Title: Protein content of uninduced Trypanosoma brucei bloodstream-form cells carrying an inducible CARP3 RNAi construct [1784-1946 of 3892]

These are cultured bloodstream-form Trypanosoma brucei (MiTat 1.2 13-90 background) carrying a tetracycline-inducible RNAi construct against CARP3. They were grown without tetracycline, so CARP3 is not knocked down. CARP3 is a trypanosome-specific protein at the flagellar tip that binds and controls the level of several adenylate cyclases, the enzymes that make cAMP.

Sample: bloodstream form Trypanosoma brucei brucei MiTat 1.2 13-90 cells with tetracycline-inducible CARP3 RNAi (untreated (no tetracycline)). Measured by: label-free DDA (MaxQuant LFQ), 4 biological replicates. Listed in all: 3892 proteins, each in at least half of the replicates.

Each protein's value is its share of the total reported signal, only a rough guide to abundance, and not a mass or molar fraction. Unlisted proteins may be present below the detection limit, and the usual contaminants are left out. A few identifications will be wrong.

symbol	protein id	name	amount (ppm)
Tb927.9.5710	Tb927.9.5710:mRNA-p1	general transcription factor IIB	43
Tb927.11.9630	Tb927.11.9630:mRNA-p1	Snf7, putative	43
Tb927.11.9050	Tb927.11.9050:mRNA-p1	p21-C-terminal region-binding protein, putative	42
Tb927.5.120	Tb927.5.120:mRNA-p1	expression site-associated gene 9 (ESAG9) protein, putative	42
Tb927.11.11435	Tb927.11.11435:mRNA-p1	dynein light chain type 1, putative	42
Tb927.4.2700	Tb927.4.2700:mRNA-p1	Hydroxymethylglutaryl-CoA lyase, mitochondrial, putative	42
Tb927.8.4390	Tb927.8.4390:mRNA-p1	translation initiation factor eIF-2B subunit beta, putative	42
Tb927.10.1730	Tb927.10.1730:mRNA-p1	Polyadenylation mediator complex protein PAMC3, putative	42
Tb927.5.1580	Tb927.5.1580:mRNA-p1	zinc finger CCCH domain containing protein 13	42
Tb927.11.8380	Tb927.11.8380:mRNA-p1	NADPH--cytochrome P450 reductase, putative	42
Tb927.3.1800	Tb927.3.1800:mRNA-p1	hypothetical protein, conserved	42
Tb927.1.4500	Tb927.1.4500	SNARE associated Golgi protein, putative	42
Tb927.11.14340	Tb927.11.14340:mRNA-p1	exportin 1	42
Tb927.11.10780	Tb927.11.10780:mRNA-p1	Voltage-dependent anion channel, putative	42
Tb927.7.4450	Tb927.7.4450:mRNA-p1	SUMO-interacting motif-containing protein	42
Tb927.8.760	Tb927.8.760:mRNA-p1	nucleolar RNA-binding protein	42
Tb927.2.4550	Tb927.2.4550:mRNA-p1	2-O-ribose RNA methyltransferase SPB1 homolog	42
Tb927.5.370	Tb927.5.370:mRNA-p1	75 kDa invariant surface glycoprotein, putative	42
Tb927.10.6350	Tb927.10.6350:mRNA-p1	trypanin	42
Tb927.9.3760	Tb927.9.3760:mRNA-p1	Nucleoporin GLE2	42
Tb927.9.8820	Tb927.9.8820:mRNA-p1	hypothetical protein, conserved	41
Tb927.10.4220	Tb927.10.4220:mRNA-p1	hypothetical protein, conserved	41
Tb927.10.10830	Tb927.10.10830:mRNA-p1	RGG-containing protein 2	41
Tb927.7.820	Tb927.7.820:mRNA-p1	dynein arm light chain, axonemal, putative	41
Tb927.8.4570	Tb927.8.4570:mRNA-p1	Zinc finger, C3HC4 type (RING finger), putative	41
Tb927.11.2320	Tb927.11.2320:mRNA-p1	Hereditary spastic paraplegia protein strumpellin, putative	41
Tb927.7.5570	Tb927.7.5570:mRNA-p1	cell cycle associated protein MOB1-A	41
Tb927.10.9820	Tb927.10.9820:mRNA-p1	mitochondrial intermediate peptidase	41
Tb927.9.9230	Tb927.9.9230:mRNA-p1	hypothetical protein, conserved	41
Tb927.10.2320	Tb927.10.2320:mRNA-p1	Nucleoporin NUP41	41
Tb927.11.10700	Tb927.11.10700:mRNA-p1	glucosidase II beta subunit-like protein, putative	41
Tb927.8.8340	Tb927.8.8340:mRNA-p1	CRAL/TRIO domain containing protein, putative	41
Tb927.8.4810	Tb927.8.4810:mRNA-p1	prohibitin 1	41
Tb927.9.13520	Tb927.9.13520:mRNA-p1	Importin 1	41
Tb927.9.4200	Tb927.9.4200:mRNA-p1	fatty acyl CoA synthetase 2	41
Tb927.6.2940	Tb927.6.2940:mRNA-p1	phosphopantothenoylcysteine decarboxylase, putative	41
Tb927.4.1220	Tb927.4.1220:mRNA-p1	leucine-rich repeat protein (LRRP), putative	41
Tb927.10.9840	Tb927.10.9840:mRNA-p1	chaperone protein DnaJ, putative	41
Tb927.10.12290	Tb927.10.12290:mRNA-p1	UDP-Gal or UDP-GlcNAc-dependent glycosyltransferase, putative	41
Tb927.8.1750	Q582A7	Anamorsin homolog	41
Tb927.10.6680	Tb927.10.6680:mRNA-p1	member of the NOL1/NOP2/sun family of proteins	41
Tb927.11.12840	Tb927.11.12840:mRNA-p1	Domain of unknown function (DUF4486), putative	41
Tb927.11.6270	Tb927.11.6270:mRNA-p1	inositol-1,4,5-trisphosphate (IP3) 5-phosphatase, putative	41
Tb927.3.2440	Tb927.3.2440:mRNA-p1	AGC essential kinase 1	41
Tb927.10.1210	Tb927.10.1210:mRNA-p1	katanin, putative	40
Tb927.11.3110	Tb927.11.3110:mRNA-p1	hypothetical protein, conserved	40
Tb927.4.5030	Tb927.4.5030:mRNA-p1	protein phosphatase 1	40
Tb927.11.710	Tb11.0850	SCAMP family, putative	40
Tb927.2.2530	Tb927.2.2530:mRNA-p1	hypothetical protein, conserved	40
Tb927.7.4820	Tb927.7.4820:mRNA-p1	Trm112p-like protein, putative	40
Tb927.11.16410	Tb927.11.16410:mRNA-p1	enolase, putative	40
Tb927.3.2220	Tb927.3.2220:mRNA-p1	eukaryotic translation initiation factor 3 subunit j	40
Tb927.7.3700	Tb927.7.3700:mRNA-p1	hypothetical protein, conserved	40
Tb927.7.5920	Tb927.7.5920:mRNA-p1	mercaptopyruvate sulfurtransferase, putative	40
Tb927.8.4910	Tb927.8.4910:mRNA-p1	hypothetical protein, conserved	40
Tb927.11.2740	Tb927.11.2740:mRNA-p1	hypothetical protein, conserved	40
Tb927.8.6090	Tb927.8.6090:mRNA-p1	ubiquitin-protein ligase, putative	40
Tb927.9.13030	Tb927.9.13030:mRNA-p1	QA-SNARE protein putative	40
Tb927.3.1150	Tb927.3.1150:mRNA-p1	Conserved hypothetical ATP binding protein, putative	40
Tb927.10.750	Tb927.10.750:mRNA-p1	hypothetical protein, conserved	40
Tb927.10.11510	Tb927.10.11510:mRNA-p1	hypothetical protein, conserved	40
Tb927.10.9700	Tb927.10.9700:mRNA-p1	Flagellum attachment zone protein 22	40
Tb927.11.14430	Tb927.11.14430:mRNA-p1	proteasome regulatory non-ATP-ase subunit	40
Tb927.11.15950	Tb927.11.15950:mRNA-p1	amino acid transporter, putative	40
Tb927.10.13320	Tb927.10.13320:mRNA-p1	DNA-directed RNA polymerase II/III subunit, putative	40
Tb927.4.1840	Tb927.4.1840:mRNA-p1	Carboxypeptidase-like protein	40
Tb927.10.12130	Tb927.10.12130:mRNA-p1	Ubiquitin family, putative	40
Tb927.11.5190	Tb927.11.5190:mRNA-p1	leucine-rich repeat protein (LRRP), putative	39
Tb927.4.110	Tb927.4.110:pseudogenic_transcript-p1	retrotransposon hot spot protein 1 (RHS1), interrupted	39
Tb927.5.2680	Tb927.5.2680:mRNA-p1	hypothetical protein, conserved	39
Tb927.9.2650	Tb927.9.2650:mRNA-p1	Present in the outer mitochondrial membrane proteome 2	39
Tb927.7.5230	Tb927.7.5230:mRNA-p1	lanosterol synthase	39
Tb927.11.5850	Tb927.11.5850:mRNA-p1	RNA-binding protein 38, putative	39
Tb927.10.13180	Tb927.10.13180:mRNA-p1	Nrap protein, putative	39
Tb927.8.640	Tb927.8.640:mRNA-p1	Dpy-30 motif containing protein, putative	39
Tb927.10.12390	Tb927.10.12390:mRNA-p1	hypothetical protein, conserved	39
Tb927.11.7800	Tb927.11.7800:mRNA-p1	hypothetical protein, conserved	39
Tb927.10.15660	Tb927.10.15660:mRNA-p1	hypothetical protein, conserved	39
Tb927.1.670	Tb927.1.670	conserved protein, unknown function	39
Tb927.11.15730	Tb927.11.15730:mRNA-p1	cyclic nucleotide-binding domain containing protein, putative	39
Tb927.2.5950	Tb927.2.5950:mRNA-p1	hypothetical protein, conserved	39
Tb927.7.300	Tb927.7.300:mRNA-p1	UDP-Gal or UDP-GlcNAc-dependent glycosyltransferase, putative	39
Tb927.11.7050	Tb927.11.7050:mRNA-p1	PA domain containing protein, putative	39
Tb11.02.5380b	Tb11.02.5380	exosome complex exonuclease RRP44p homologue, putative	39
Tb927.11.12220	Tb927.11.12220:mRNA-p1	catalytic subunit of the vacuolar transporter chaperone 4	39
Tb927.8.7510	Tb927.8.7510:mRNA-p1	p-nitrophenylphosphatase, putative	39
Tb927.7.6230	Tb927.7.6230:mRNA-p1	ADP-ribosylation factor, putative	39
Tb927.9.3440	Tb927.9.3440:mRNA-p1	cyclophilin type peptidyl-prolyl cis-trans isomerase, putative	39
Tb927.11.2090	Tb927.11.2090:mRNA-p1	choline kinase	39
Tb927.10.9240	Tb927.10.9240:mRNA-p1	Tir chaperone protein (CesT) family, putative	39
Tb927.11.12470	Tb927.11.12470:mRNA-p1	hypothetical protein, conserved	39
Tb927.11.16110	Tb927.11.16110:mRNA-p1	integrin alpha chain protein, putative	39
Tb927.11.7890	Tb927.11.7890:mRNA-p1	zinc finger CCCH domain containing protein 44	39
Tb927.11.3390	Tb927.11.3390:mRNA-p1	Concanavalin A-like lectin/glucanases superfamily/SPRY domain/HECT-domain (ubiquitin-transferase), putative	38
Tb927.3.1250	Tb927.3.1250:mRNA-p1	DNA-directed RNA polymerase I subunit RPB10	38
Tb927.11.2420	Tb927.11.2420:mRNA-p1	Tubulin-tyrosine ligase family, putative	38
Tb927.9.1510	Tb927.9.1510:mRNA-p1	D-ala D-ala ligase C-terminus/SET domain containing protein, putative	38
Tb927.9.11720	Tb927.9.11720:mRNA-p1	Iron-sulfur cluster assembly protein	38
Tb927.4.2340	Tb927.4.2340:mRNA-p1	hypothetical protein, conserved	38
Tb927.10.2930	Tb927.10.2930:mRNA-p1	hypothetical protein, conserved	38
Tb927.10.1070	Tb927.10.1070:mRNA-p1	cdc2-related kinase 1	38
Tb927.9.2580	Tb927.9.2580:mRNA-p1	deoxyhypusine hydroxylase, putative	38
Tb927.8.6450	Tb927.8.6450:mRNA-p1	inhibitor of cysteine peptidase	38
Tb927.10.10610	Tb927.10.10610:mRNA-p1	protein tyrosine phosphatase, putative	38
Tb927.11.320	Tb927.11.320:mRNA-p1	dynein light chain 1, putative	38
Tb927.7.2710	Tb927.7.2710:mRNA-p1	NADH-cytochrome b5 reductase, putative	38
Tb927.3.3110	Tb927.3.3110:mRNA-p1	Condensin complex subunit 3, putative	38
Tb927.11.12240	Tb927.11.12240:mRNA-p1	cysteine peptidase, Clan CA, family C19, putative	38
Tb927.7.3170	Tb927.7.3170:mRNA-p1	Beta-lactamase superfamily domain containing protein, putative	38
Tb927.5.4350	Tb927.5.4350:mRNA-p1	Nudix hydrolase 2	38
Tb927.10.8950	Tb927.10.8950:mRNA-p1	kinetoplast-associated protein 4 isoform 1	38
Tb927.8.920	Tb927.8.920:mRNA-p1	ubiquitin-conjugating enzyme E2, putative	38
Tb927.11.2840	Tb927.11.2840:mRNA-p1	magnesium-dependent phosphatase-1/HAD phosphatase, family IIIC, putative	38
Tb927.4.3450	Tb927.4.3450:mRNA-p1	Mitochondrial ATP synthase subunit, putative	38
Tb927.4.1610	Tb927.4.1610:mRNA-p1	Tripartite attachment complex 40	38
Tb927.11.1210	Tb927.11.1210:mRNA-p1	Domain of unknown function (DUF4470)/Domain of unknown function (DUF4471), putative	38
Tb927.5.2790	Tb927.5.2790:mRNA-p1	mitochondrial DNA polymerase beta-PAK	37
Tb927.1.1960	Tb927.1.1960	chaperone protein DnaJ, putative	37
Tb927.11.9360	Tb927.11.9360:mRNA-p1	prenyltransferase, putative	37
Tb927.11.5910	Tb927.11.5910:mRNA-p1	WASH complex subunit 7, N-terminal/WASH complex subunit 7/WASH complex subunit 7, C-terminal, putative	37
Tb927.10.1770	Tb927.10.1770:mRNA-p1	hypothetical protein	37
Tb927.9.11260	Tb927.9.11260:mRNA-p1	nucleoside diphosphate kinase, putative	37
Tb927.9.7690	Tb927.9.7690:mRNA-p1	SUMO-interacting motif-containing protein	37
Tb927.11.4100	Tb927.11.4100.1-p1	variant surface glycoprotein (VSG), putative	37
Tb927.10.13480	Tb927.10.13480:mRNA-p1	CAMK/CAMKL family protein kinase, putative	37
Tb927.11.10660	Tb927.11.10660:mRNA-p1	Basal body protein	37
Tb927.9.12820	Tb927.9.12820:mRNA-p1	dynein light chain, putative	37
TAX-1	Q38DX5	Protein TAX-1	37
Tb927.10.3310	Tb927.10.3310:mRNA-p1	Component of motile flagella 76b	37
Tb927.5.4440	Tb927.5.4440:mRNA-p1	dynein light chain, putative	37
Tb927.9.5590	Tb927.9.5590:mRNA-p1	DNA topoisomerase ii	37
Tb927.8.6900	Tb927.8.6900:mRNA-p1	transport protein particle (TRAPP) component, putative	37
Tb927.10.14340	Tb927.10.14340:mRNA-p1	hypothetical protein, conserved	37
Tb927.11.13470	Tb927.11.13470:mRNA-p1	PPPDE putative peptidase domain containing protein, putative	37
Tb927.7.1500	Tb927.7.1500:mRNA-p1	Cytosolic Fe-S cluster assembly factor CFD1, putative	37
Tb927.8.1560	Tb927.8.1560:mRNA-p1	hypothetical protein, conserved	37
Tb927.5.1940	Tb927.5.1940:mRNA-p1	hypothetical protein, conserved	37
Tb927.1.710	Tb927.1.710:mRNA-p1	phosphoglycerate kinase	37
Tb927.7.4440	Tb927.7.4440:mRNA-p1	NAD dependent epimerase/dehydratase family, putative	37
Tb927.11.10480	Tb927.11.10480:mRNA-p1	PQQ-like domain/WD domain, G-beta repeat/Utp21 specific WD40 associated putative domain containing protein, putative	37
Tb927.11.6780	Tb927.11.6780:mRNA-p1	regulator of chromatin condensation, putative	37
Tb927.7.4230	Tb927.7.4230:mRNA-p1	Enriched in surface-labeled proteome protein 12	37
Tb927.8.6250	Tb927.8.6250:mRNA-p1	Nucleoporin NUP76	37
Tb927.8.2450	Tb927.8.2450:mRNA-p1	5-AMP-activated protein kinase subunit beta	37
Tb927.10.14200	Tb927.10.14200:mRNA-p1	syntaxin 5	37
Tb927.10.12860	Tb927.10.12860:mRNA-p1	pre-RNA processing PIH1/Nop17, putative	37
Tb927.3.3390	Tb927.3.3390:mRNA-p1	kinesin, putative	36
Tb927.9.10200	Tb927.9.10200:mRNA-p1	hypothetical protein, conserved	36
Tb927.11.11090	Tb927.11.11090:mRNA-p1	Nucleoporin NUP140	36
Tb927.5.4400	Tb927.5.4400:mRNA-p1	hypothetical protein, conserved	36
Tb927.7.2440	Tb927.7.2440:mRNA-p1	pyrroline-5-carboxylate reductase, putative	36
Tb927.3.5250	Tb927.3.5250:mRNA-p1	Zinc finger CCCH domain-containing protein 8	36
Tb927.5.1120	Tb927.5.1120:mRNA-p1	Phage tail fibre repeat, putative	36
Tb927.7.7530	Tb927.7.7530:mRNA-p1	receptor-type adenylate cyclase GRESAG 4, putative	36
Tb927.10.15740	Tb927.10.15740:mRNA-p1	hypothetical protein, conserved	36
Tb927.8.5070	Tb927.8.5070:mRNA-p1	hypothetical protein, conserved	36
Tb11.1400	Tb11.1400	Translation initiation factor eIF2B subunit delta	36
Tb927.11.810	Tb927.11.810:mRNA-p1	hypothetical protein, conserved	36
Tb927.9.1410	Tb927.9.1410:mRNA-p1	SUMO-interacting motif-containing protein	36
Tb927.11.5290	Tb927.11.5290:mRNA-p1	mitochondrial carrier protein	36
Tb927.11.5150	Tb927.11.5150:mRNA-p1	hypothetical protein, conserved	36
Tb927.9.1770	Tb927.9.1770:mRNA-p1	Zn-finger in Ran binding protein and others/SPRY domain/HECT-domain (ubiquitin-transferase), putative	36
Tb927.8.6910	Tb927.8.6910:mRNA-p1	cyclophilin, putative	36